== NCU00072, Uncharacterized protein in Neurospora crassa ==

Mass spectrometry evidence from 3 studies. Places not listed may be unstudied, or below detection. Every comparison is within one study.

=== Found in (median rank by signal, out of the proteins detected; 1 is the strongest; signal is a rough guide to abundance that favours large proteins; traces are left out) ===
cultured cells: rank 1400 of 3200 (2 studies, 1300 to 1600)
conidia: rank 1700 of 3600 (1 study)
mycelium: rank 2000 of 3600 (1 study)